## Triticum aestivum LOC123165221 (Plastocyanin)

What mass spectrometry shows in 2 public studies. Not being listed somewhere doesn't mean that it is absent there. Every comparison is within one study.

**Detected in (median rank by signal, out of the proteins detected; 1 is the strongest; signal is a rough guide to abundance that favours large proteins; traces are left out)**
leaf	#140 of 4100 (1 study)

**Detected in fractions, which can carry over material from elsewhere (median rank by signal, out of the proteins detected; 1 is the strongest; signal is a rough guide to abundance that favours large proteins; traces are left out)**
leaf, chloroplasts	#37 of 550 (1 study)

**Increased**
drought (20% PEG-6000, 8 days) vs control, in leaves of hydroponically grown wheat seedlings (cultivar Leningradskaya 6): 1.9-fold (n=3)